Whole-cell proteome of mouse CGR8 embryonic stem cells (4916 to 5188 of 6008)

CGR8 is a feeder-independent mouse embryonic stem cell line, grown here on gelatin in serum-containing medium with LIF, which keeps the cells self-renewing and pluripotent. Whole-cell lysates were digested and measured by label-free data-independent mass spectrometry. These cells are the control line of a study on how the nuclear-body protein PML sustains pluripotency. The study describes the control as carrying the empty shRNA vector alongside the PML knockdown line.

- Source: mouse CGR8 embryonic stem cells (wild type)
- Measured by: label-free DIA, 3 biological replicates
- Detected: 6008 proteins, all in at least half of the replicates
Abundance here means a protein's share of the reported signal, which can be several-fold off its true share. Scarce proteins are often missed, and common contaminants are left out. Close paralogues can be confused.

4916. Taf3, Transcription initiation factor TFIID subunit 3 [Q5HZG4] [13 ppm]
4917. Ric8b, Chaperone Ric-8B [Q80XE1] [13 ppm]
4918. Cisd2, CDGSH iron-sulfur domain-containing protein 2 [Q9CQB5] [13 ppm]
4919. Bag1, BAG family molecular chaperone regulator 1 [Q60739] [13 ppm]
4920. Cldn6, Claudin-6 [Q9Z262] [13 ppm]
4921. Wdr45, WD repeat domain phosphoinositide-interacting protein 4 [Q91VM3] [13 ppm]
4922. Sin3b, Paired amphipathic helix protein Sin3b [Q62141] [13 ppm]
4923. Gm21818, Predicted gene, 21818 [J3KMS6] [13 ppm]
4924. Man2a1, Alpha-mannosidase 2 [P27046] [13 ppm]
4925. Atp6v1f, V-type proton ATPase subunit F [Q9D1K2] [13 ppm]
4926. Hif1an, Hypoxia-inducible factor 1-alpha inhibitor [Q8BLR9] [13 ppm]
4927. Cox17, Cytochrome c oxidase copper chaperone [P56394] [13 ppm]
4928. Dnmbp, Dynamin-binding protein [Q6TXD4] [13 ppm]
4929. Nek9, Serine/threonine-protein kinase Nek9 [Q8K1R7] [13 ppm]
4930. Lxn, Latexin [P70202] [13 ppm]
4931. Vwa5a, von Willebrand factor A domain-containing protein 5A [Q99KC8] [13 ppm]
4932. Mus81, Structure-specific endonuclease subunit MUS81 [Q91ZJ0] [13 ppm]
4933. Cdk6, Cyclin-dependent kinase 6 [Q64261] [13 ppm]
4934. Pja1, E3 ubiquitin-protein ligase Praja-1 [O55176] [13 ppm]
4935. Lipe, Hormone-sensitive lipase [P54310] [13 ppm]
4936. Mrnip, MRN complex-interacting protein [Q9D1F5] [13 ppm]
4937. Slc25a17, Peroxisomal membrane protein PMP34 [O70579] [13 ppm]
4938. Lrp1, Prolow-density lipoprotein receptor-related protein 1 [Q91ZX7] [13 ppm]
4939. Kansl3, KAT8 regulatory NSL complex subunit 3 [A2RSY1] [13 ppm]
4940. Rpp14, Ribonuclease P protein subunit p14 [Q9CQH8] [13 ppm]
4941. Nbas, Neuroblastoma-amplified sequence [E9Q411] [13 ppm]
4942. Pex16, Peroxisomal membrane protein PEX16 [Q91XC9] [13 ppm]
4943. Dtl, Denticleless protein homolog [Q3TLR7] [13 ppm]
4944. Stom, Stomatin [P54116] [13 ppm]
4945. Kif13a, Kinesin-like protein KIF13A [Q9EQW7] [13 ppm]
4946. Faim, Fas apoptotic inhibitory molecule 1 [Q9WUD8] [13 ppm]
4947. Col4a3, Collagen alpha-3(IV) chain [Q9QZS0] [13 ppm]
4948. Lrch1, Leucine-rich repeat and calponin homology domain-containing protein 1 [P62046] [13 ppm]
4949. Myh15, Myosin, heavy chain 15 [E9Q264] [13 ppm]
4950. Ankrd13a, Ankyrin repeat domain-containing protein 13A [Q80UP5] [13 ppm]
4951. Spag1, Sperm-associated antigen 1 [Q80ZX8] [13 ppm]
4952. Zfp292, Zinc finger protein 292 [Q9Z2U2] [13 ppm]
4953. Rchy1, RING finger and CHY zinc finger domain-containing protein 1 [Q9CR50] [13 ppm]
4954. Donson, Protein downstream neighbor of Son [Q9QXP4] [13 ppm]
4955. Rragb/Rraga, Ras-related GTP-binding protein B [Q6NTA4] [13 ppm]
4956. Anapc2, Anaphase-promoting complex subunit 2 [Q8BZQ7] [13 ppm]
4957. Hus1, Checkpoint protein HUS1 [Q8BQY8] [13 ppm]
4958. Cyp7a1, Cytochrome P450 7A1 [Q64505] [13 ppm]
4959. Sumf1, Formylglycine-generating enzyme [Q8R0F3] [13 ppm]
4960. Gas2l3, GAS2-like protein 3 [Q3UWW6] [13 ppm]
4961. Pank2, Pantothenate kinase 2, mitochondrial [Q7M753] [13 ppm]
4962. Nefl, Neurofilament light polypeptide [P08551] [13 ppm]
4963. Lnpep, Leucyl-cystinyl aminopeptidase [Q8C129] [13 ppm]
4964. Oxa1l, Mitochondrial inner membrane protein OXA1L [Q8BGA9] [13 ppm]
4965. Actr10, Actin-related protein 10 [Q9QZB7] [13 ppm]
4966. Pttg1ip, Pituitary tumor-transforming gene 1 protein-interacting protein [Q8R143] [13 ppm]
4967. Pcgf2, Polycomb group RING finger protein 2 [P23798] [13 ppm]
4968. Arf5, ADP-ribosylation factor 5 [P84084] [13 ppm]
4969. Ddx4, ATP-dependent RNA helicase DDX4 [Q61496] [13 ppm]
4970. Cdca7, Cell division cycle-associated protein 7 [Q9D0M2] [13 ppm]
4971. Ube2e1, Ubiquitin-conjugating enzyme E2 E1 [P52482] [13 ppm]
4972. Hmga2, High mobility group protein HMGI-C [P52927] [13 ppm]
4973. Mtrf1, Peptide chain release factor 1, mitochondrial [Q8K126] [13 ppm]
4974. Chrac1, Chromatin accessibility complex protein 1 [Q9JKP8] [13 ppm]
4975. Ctnnal1, Alpha-catulin [O88327] [13 ppm]
4976. Mis18a, Protein Mis18-alpha [Q9CZJ6] [13 ppm]
4977. Alg11, GDP-Man:Man(3)GlcNAc(2)-PP-Dol alpha-1,2-mannosyltransferase [Q3TZM9] [13 ppm]
4978. Golga7, Golgin subfamily A member 7 [Q91W53] [13 ppm]
4979. Ncdn, Neurochondrin [Q9Z0E0] [13 ppm]
4980. Thumpd2, U6 snRNA (guanine-N(2))-methyltransferase THUMPD2 [Q9CZB3] [13 ppm]
4981. Dop1b, Protein DOP1B [Q3UHQ6] [12 ppm]
4982. Gtf2ird1, General transcription factor II-I repeat domain-containing protein 1 [Q9JI57] [12 ppm]
4983. Foxp4, Forkhead box protein P4 [Q9DBY0] [12 ppm]
4984. Mtif3, Translation initiation factor IF-3, mitochondrial [Q9CZD5] [12 ppm]
4985. Nr5a2, Nuclear receptor subfamily 5 group A member 2 [P45448] [12 ppm]
4986. Q9CQ90, Uncharacterized protein C9orf85 homolog [12 ppm]
4987. Zbtb9, Zinc finger and BTB domain-containing protein 9 [Q8CDC7] [12 ppm]
4988. Wwc1, Protein KIBRA [Q5SXA9] [12 ppm]
4989. Lin37, Protein lin-37 homolog [Q9D8N6] [12 ppm]
4990. Bnip3l, BCL2/adenovirus E1B 19 kDa protein-interacting protein 3-like [Q9Z2F7] [12 ppm]
4991. Casp8ap2, CASP8-associated protein 2 [Q9WUF3] [12 ppm]
4992. Zgpat, Zinc finger CCCH-type with G patch domain-containing protein [Q8VDM1] [12 ppm]
4993. Foxk2, Forkhead box protein K2 [Q3UCQ1] [12 ppm]
4994. Khdrbs3, KH domain-containing, RNA-binding, signal transduction-associated protein 3 [Q9R226] [12 ppm]
4995. Otud5, OTU domain-containing protein 5 [Q3U2S4] [12 ppm]
4996. Cfap418, Cilia- and flagella-associated protein 418 [Q3UJP5] [12 ppm]
4997. Dock5, Dedicator of cytokinesis protein 5 [B2RY04] [12 ppm]
4998. Caprin2, Caprin-2 [Q05A80] [12 ppm]
4999. Eya3, Protein phosphatase EYA3 [P97480] [12 ppm]
5000. Myh8/Myh1, Myosin-8 [P13542] [12 ppm]
5001. Qsox2, Sulfhydryl oxidase 2 [Q3TMX7] [12 ppm]
5002. Fam76a, Protein FAM76A [Q922G2] [12 ppm]
5003. Mrpl10, Large ribosomal subunit protein uL10m [Q3TBW2] [12 ppm]
5004. Fbxo28, F-box only protein 28 [Q8BIG4] [12 ppm]
5005. Rictor, Rapamycin-insensitive companion of mTOR [Q6QI06] [12 ppm]
5006. Ttc33, Tetratricopeptide repeat protein 33 [Q9D6K7] [12 ppm]
5007. Pnrc1, Proline-rich nuclear receptor coactivator 1 [Q3TWH3] [12 ppm]
5008. Ercc4, DNA repair endonuclease XPF [Q9QZD4] [12 ppm]
5009. Nab2, NGFI-A-binding protein 2 [Q61127] [12 ppm]
5010. Zfand6, AN1-type zinc finger protein 6 [Q9DCH6] [12 ppm]
5011. Lpp, Lipoma-preferred partner homolog [Q8BFW7] [12 ppm]
5012. Stk26, Serine/threonine-protein kinase 26 [Q99JT2] [12 ppm]
5013. Uck1/Uck2, Uridine-cytidine kinase 1 [P52623] [12 ppm]
5014. Rsrc1, Serine/Arginine-related protein 53 [Q9DBU6] [12 ppm]
5015. Ppp2r5b, Serine/threonine-protein phosphatase 2A 56 kDa regulatory subunit beta isoform [Q6PD28] [12 ppm]
5016. Serpinb9b, R86 [Q9DAV6] [12 ppm]
5017. Map2k3, Dual specificity mitogen-activated protein kinase kinase 3 [O09110] [12 ppm]
5018. Mios, GATOR2 complex protein MIOS [Q8VE19] [12 ppm]
5019. Abhd14a, Protein ABHD14A [Q922Q6] [12 ppm]
5020. Cenph, Centromere protein H [Q9QYM8] [12 ppm]
5021. Svil, Supervillin [Q8K4L3] [12 ppm]
5022. Iap, IgE-binding protein [P03975] [12 ppm]
5023. Zcchc3, Zinc finger CCHC domain-containing protein 3 [Q8BPK2] [12 ppm]
5024. Talpid3, Protein TALPID3 [E9PV87] [12 ppm]
5025. Ubr1, E3 ubiquitin-protein ligase UBR1 [O70481] [12 ppm]
5026. Pkd2, Polycystin-2 [O35245] [12 ppm]
5027. G6pd2/G6pdx, Glucose-6-phosphate 1-dehydrogenase 2 [P97324] [12 ppm]
5028. Sec61a2, Protein transport protein Sec61 subunit alpha isoform 2 [Q9JLR1] [12 ppm]
5029. Rab23, Ras-related protein Rab-23 [P35288] [12 ppm]
5030. Tab3, TGF-beta-activated kinase 1 and MAP3K7-binding protein 3 [Q571K4] [12 ppm]
5031. Dusp3, Dual specificity protein phosphatase 3 [Q9D7X3] [12 ppm]
5032. Tab1, TGF-beta-activated kinase 1 and MAP3K7-binding protein 1 [Q8CF89] [12 ppm]
5033. Uqcc4, Ubiquinol-cytochrome c reductase complex assembly factor 4 [Q6RUT7] [12 ppm]
5034. Meak7, MTOR-associated protein MEAK7 [Q8K0P3] [12 ppm]
5035. Tmem30a, Cell cycle control protein 50A [Q8VEK0] [12 ppm]
5036. Gripap1, GRIP1-associated protein 1 [Q8VD04] [12 ppm]
5037. Tex30, Testis-expressed protein 30 [Q3TUU5] [12 ppm]
5038. FRRS1, Ferric-chelate reductase 1 [Q8K385] [12 ppm]
5039. Trmt10a, tRNA methyltransferase 10 homolog A [Q8C1Z8] [12 ppm]
5040. Cybc1, Cytochrome b-245 chaperone 1 [Q3TYS2] [12 ppm]
5041. Mycbp2, E3 ubiquitin-protein ligase MYCBP2 [Q7TPH6] [12 ppm]
5042. Niban1, Protein Niban 1 [Q3UW53] [12 ppm]
5043. Kbtbd2, Kelch repeat and BTB domain-containing protein 2 [G3X9X1] [12 ppm]
5044. Specc1l, Cytospin-A [Q2KN98] [12 ppm]
5045. Rapgef1, Rap guanine nucleotide exchange factor (GEF) 1 [Q3UHC1] [12 ppm]
5046. Map3k7, Mitogen-activated protein kinase kinase kinase 7 [Q62073] [12 ppm]
5047. Itgb3, Integrin beta-3 [O54890] [12 ppm]
5048. Rhpn2, Rhophilin-2 [Q8BWR8] [12 ppm]
5049. Kbtbd8, Kelch repeat and BTB domain-containing protein 8 [Q3UQV5] [12 ppm]
5050. Cdk2ap1/Cdk2ap2, Cyclin-dependent kinase 2-associated protein 1 [O35207] [12 ppm]
5051. Gpr107, Protein GPR107 [Q8BUV8] [12 ppm]
5052. C2cd5, C2 domain-containing protein 5 [Q7TPS5] [12 ppm]
5053. Zfp36l1, mRNA decay activator protein ZFP36L1 [P23950] [12 ppm]
5054. Cdk18, Cyclin-dependent kinase 18 [Q04899] [12 ppm]
5055. Gstk1, Glutathione S-transferase kappa 1 [Q9DCM2] [12 ppm]
5056. Tspan3, Tetraspanin-3 [Q9QY33] [12 ppm]
5057. Cdkn1a, Cyclin-dependent kinase inhibitor 1 [P39689] [12 ppm]
5058. Vps41, Vacuolar protein sorting-associated protein 41 homolog [Q5KU39] [12 ppm]
5059. Slc4a10, Sodium-driven chloride bicarbonate exchanger [Q5DTL9] [12 ppm]
5060. Spryd4, SPRY domain-containing protein 4 [Q91WK1] [12 ppm]
5061. Gprasp2, G-protein coupled receptor-associated sorting protein 2 [Q8BUY8] [12 ppm]
5062. Zfp997, Zinc finger protein 997 [L7N208] [12 ppm]
5063. Telo2, Telomere length regulation protein TEL2 homolog [Q9DC40] [12 ppm]
5064. Dock9, Dedicator of cytokinesis protein 9 [Q8BIK4] [12 ppm]
5065. Fkbp10, Peptidyl-prolyl cis-trans isomerase FKBP10 [Q61576] [12 ppm]
5066. Fibp, Acidic fibroblast growth factor intracellular-binding protein [Q9JI19] [12 ppm]
5067. Fam234a, Protein FAM234A [Q8C0Z1] [12 ppm]
5068. Fam117b, Protein FAM117B [Q3U3E2] [12 ppm]
5069. N4bp3, NEDD4-binding protein 3 [Q8C7U1] [12 ppm]
5070. Gm55359, Complex1_LYR_dom domain-containing protein [A0A2I3BQS8] [12 ppm]
5071. Uqcc2, Ubiquinol-cytochrome c reductase complex assembly factor 2 [Q9CQY6] [11 ppm]
5072. Gba1, Lysosomal acid glucosylceramidase [P17439] [11 ppm]
5073. Chchd5, Coiled-coil-helix-coiled-coil-helix domain-containing protein 5 [Q9CQP3] [11 ppm]
5074. Top1mt, DNA topoisomerase I, mitochondrial [Q8R4U6] [11 ppm]
5075. Kif18a, Kinesin-like protein KIF18A [Q91WD7] [11 ppm]
5076. Gtpbp3, 5-taurinomethyluridine-[tRNA] synthase subunit GTPB3, mitochondrial [Q923K4] [11 ppm]
5077. Man1b1, Endoplasmic reticulum mannosyl-oligosaccharide 1,2-alpha-mannosidase [A2AJ15] [11 ppm]
5078. C1d, Nuclear nucleic acid-binding protein C1D [O35473] [11 ppm]
5079. Dennd6a, Protein DENND6A [Q8BH65] [11 ppm]
5080. Ankmy2, Ankyrin repeat and MYND domain-containing protein 2 [Q3TPE9] [11 ppm]
5081. Rnf214, RING finger protein 214 [Q8BFU3] [11 ppm]
5082. Tsc1, Hamartin [Q9EP53] [11 ppm]
5083. Kmt2c, Histone-lysine N-methyltransferase 2C [Q8BRH4] [11 ppm]
5084. Tbc1d22a, TBC1 domain family member 22A [Q8R5A6] [11 ppm]
5085. Aasdhppt, L-aminoadipate-semialdehyde dehydrogenase-phosphopantetheinyl transferase [Q9CQF6] [11 ppm]
5086. Crabp2, Cellular retinoic acid-binding protein 2 [P22935] [11 ppm]
5087. Trim35, E3 ubiquitin-protein ligase TRIM35 [Q8C006] [11 ppm]
5088. Ikbkg, NF-kappa-B essential modulator [O88522] [11 ppm]
5089. Carmil1, F-actin-uncapping protein LRRC16A [Q6EDY6] [11 ppm]
5090. Wdr6, tRNA (34-2'-O)-methyltransferase regulator WDR6 [Q99ME2] [11 ppm]
5091. Atg2b, Autophagy-related protein 2 homolog B [Q80XK6] [11 ppm]
5092. Commd4, COMM domain-containing protein 4 [Q9CQ02] [11 ppm]
5093. Abcc1, Multidrug resistance-associated protein 1 [O35379] [11 ppm]
5094. Tcf25, Ribosome quality control complex subunit TCF25 [Q8R3L2] [11 ppm]
5095. Rab4b, Ras-related protein Rab-4B [Q91ZR1] [11 ppm]
5096. Bex1, Protein BEX1 [Q9R224] [11 ppm]
5097. Zfand5, AN1-type zinc finger protein 5 [O88878] [11 ppm]
5098. Mtg1, Mitochondrial ribosome-associated GTPase 1 [Q8R2R6] [11 ppm]
5099. Chchd2l, Coiled-coil-helix-coiled-coil-helix domain-containing 2-like [B2RPU8] [11 ppm]
5100. Mplkip, M-phase-specific PLK1-interacting protein [Q9D011] [11 ppm]
5101. Brap, BRCA1-associated protein [Q99MP8] [11 ppm]
5102. Efr3a, Protein EFR3 homolog A [Q8BG67] [11 ppm]
5103. Neu1, Sialidase-1 [O35657] [11 ppm]
5104. Haspin, Serine/threonine-protein kinase haspin [Q9Z0R0] [11 ppm]
5105. Cd151, CD151 antigen [O35566] [11 ppm]
5106. Itfg1, T-cell immunomodulatory protein [Q99KW9] [11 ppm]
5107. Wasf1, Actin-binding protein WASF1 [Q8R5H6] [11 ppm]
5108. Creb1, Cyclic AMP-responsive element-binding protein 1 [Q01147] [11 ppm]
5109. Eef2k, Eukaryotic elongation factor 2 kinase [O08796] [11 ppm]
5110. Rnf10, E3 ubiquitin-protein ligase RNF10 [Q3UIW5] [11 ppm]
5111. Znf318, Zinc finger protein 318 [Q99PP2] [11 ppm]
5112. Casp9, Caspase-9 [Q8C3Q9] [11 ppm]
5113. Xaf1, XIAP-associated factor 1 [Q5NBU8] [11 ppm]
5114. Samd1, Sterile alpha motif domain-containing protein 1 [D3YXK1] [11 ppm]
5115. Med6, Mediator of RNA polymerase II transcription subunit 6 [Q921D4] [11 ppm]
5116. Taok2, Serine/threonine-protein kinase TAO2 [Q6ZQ29] [11 ppm]
5117. Prodh, Proline dehydrogenase 1, mitochondrial [Q9WU79] [11 ppm]
5118. Rnf13, E3 ubiquitin-protein ligase RNF13 [O54965] [11 ppm]
5119. Mif4gd, MIF4G domain-containing protein [Q3UBZ5] [11 ppm]
5120. Lgals2, Galectin-2 [Q9CQW5] [11 ppm]
5121. Trip6, Thyroid receptor-interacting protein 6 [Q9Z1Y4] [11 ppm]
5122. Aifm2, Ferroptosis suppressor protein 1 [Q8BUE4] [11 ppm]
5123. Knstrn, Small kinetochore-associated protein [Q9D9Z1] [11 ppm]
5124. Q80X32, UPF0461 protein C5orf24 homolog [11 ppm]
5125. Phf20, PHD finger protein 20 [Q8BLG0] [11 ppm]
5126. Ubac1, Ubiquitin-associated domain-containing protein 1 [Q8VDI7] [11 ppm]
5127. Rnf5, E3 ubiquitin-protein ligase RNF5 [O35445] [11 ppm]
5128. Dtd2, D-aminoacyl-tRNA deacylase 2 [Q8BHA3] [11 ppm]
5129. Mbd4, Methyl-CpG-binding domain protein 4 [Q9Z2D7] [11 ppm]
5130. Ptcd2, Pentatricopeptide repeat-containing protein 2, mitochondrial [Q8R3K3] [11 ppm]
5131. Tor1b, Torsin-1B [Q9ER41] [11 ppm]
5132. Prkdc, DNA-dependent protein kinase catalytic subunit [P97313] [11 ppm]
5133. Reep4, Receptor expression-enhancing protein 4 [Q8K072] [11 ppm]
5134. Cxxc5, CXXC-type zinc finger protein 5 [Q91WA4] [11 ppm]
5135. Zmiz1/Zmiz2, Zinc finger MIZ domain-containing protein 1 [Q6P1E1] [11 ppm]
5136. Cul7, Cullin-7 [Q8VE73] [11 ppm]
5137. Zfp383, Zinc finger protein 383 [A0A087WRR7] [11 ppm]
5138. Cript, Cysteine-rich PDZ-binding protein [O70333] [11 ppm]
5139. Gse1, Genetic suppressor element 1 [Q3U3C9] [11 ppm]
5140. Ifrd1, Interferon-related developmental regulator 1 [P19182] [11 ppm]
5141. Ppm1f, Protein phosphatase 1F [Q8CGA0] [11 ppm]
5142. Galnt1, Polypeptide N-acetylgalactosaminyltransferase 1 [O08912] [11 ppm]
5143. Med15, Mediator of RNA polymerase II transcription subunit 15 [Q924H2] [11 ppm]
5144. Gstt3, Glutathione S-transferase theta-3 [Q99L20] [11 ppm]
5145. Syn1, Synapsin-1 [O88935] [11 ppm]
5146. Kiaa1671, Uncharacterized protein KIAA1671 [Q8BRV5] [11 ppm]
5147. Chmp7, Charged multivesicular body protein 7 [Q8R1T1] [11 ppm]
5148. Urah, 5-hydroxyisourate hydrolase [Q9CRB3] [11 ppm]
5149. Med23, Mediator of RNA polymerase II transcription subunit 23 [Q80YQ2] [11 ppm]
5150. Pus7l, Pseudouridylate synthase PUS7L [Q8CE46] [11 ppm]
5151. Usf2, Upstream stimulatory factor 2 [Q64705] [11 ppm]
5152. Chchd1, Small ribosomal subunit protein mS37 [Q9CQA6] [11 ppm]
5153. Ccdc186, Coiled-coil domain-containing protein 186 [Q8C9S4] [11 ppm]
5154. B4galt1, Beta-1,4-galactosyltransferase 1 [P15535] [11 ppm]
5155. Tab2, TGF-beta-activated kinase 1 and MAP3K7-binding protein 2 [Q99K90] [11 ppm]
5156. Gli2, Zinc finger protein GLI2 [Q0VGT2] [11 ppm]
5157. Znf277, Zinc finger protein 277 [E9Q6D6] [11 ppm]
5158. Zbtb10, Zinc finger and BTB domain-containing 10 [E9Q8X5] [11 ppm]
5159. Plekhg3, Pleckstrin homology domain-containing family G member 3 [Q4VAC9] [11 ppm]
5160. Acacb/Acaca, Acetyl-CoA carboxylase 2 [E9Q4Z2] [11 ppm]
5161. Haus1, HAUS augmin-like complex subunit 1 [Q8BHX1] [11 ppm]
5162. Golt1b, Vesicle transport protein GOT1B [Q9CR60] [11 ppm]
5163. Ptprk, Receptor-type tyrosine-protein phosphatase kappa [P35822] [11 ppm]
5164. Dsp, Desmoplakin [E9Q557] [11 ppm]
5165. Rufy3, Protein RUFY3 [Q9D394] [11 ppm]
5166. Zbtb14, Zinc finger and BTB domain-containing protein 14 [Q08376] [11 ppm]
5167. Rabep2, Rab GTPase-binding effector protein 2 [Q91WG2] [11 ppm]
5168. Sgf29, SAGA-associated factor 29 [Q9DA08] [11 ppm]
5169. Thap11, THAP domain-containing protein 11 [Q9JJD0] [10 ppm]
5170. Dennd2b, DENN domain-containing protein 2B [Q924W7] [10 ppm]
5171. Cenpu, Centromere protein U [Q8C4M7] [10 ppm]
5172. Rbm45, RNA-binding protein 45 [Q8BHN5] [10 ppm]
5173. Mex3a, Mex3 RNA-binding family member A [G3UYU0] [10 ppm]
5174. Pex11b, Peroxisomal membrane protein 11B [Q9Z210] [10 ppm]
5175. R3hdm4, R3H domain-containing protein 4 [Q4VBF2] [10 ppm]
5176. Phyhipl/Phyhip, Phytanoyl-CoA hydroxylase-interacting protein-like [Q8BGT8] [10 ppm]
5177. Pccb, Propionyl-CoA carboxylase beta chain, mitochondrial [Q99MN9] [10 ppm]
5178. Vwa8, von Willebrand factor A domain-containing protein 8 [Q8CC88] [10 ppm]
5179. Med12, Mediator of RNA polymerase II transcription subunit 12 [A2AGH6] [10 ppm]
5180. Noa1, Nitric oxide-associated protein 1 [Q9JJG9] [10 ppm]
5181. Sec22a, Vesicle-trafficking protein SEC22a [Q8BH47] [10 ppm]
5182. Usp11, Ubiquitin carboxyl-terminal hydrolase 11 [Q99K46] [10 ppm]
5183. Klf8, Krueppel-like factor 8 [Q8BLM0] [10 ppm]
5184. Tmppe, Transmembrane protein with metallophosphoesterase domain [D3Z286] [10 ppm]
5185. Wdr62, WD repeat-containing protein 62 [Q3U3T8] [10 ppm]
5186. Rsbn1l, Round spermatid basic protein 1-like [D3Z0K6] [10 ppm]
5187. Lamtor2, Ragulator complex protein LAMTOR2 [Q9JHS3] [10 ppm]
5188. Znf771, Zinc finger protein 771 [Q8BJ90] [10 ppm]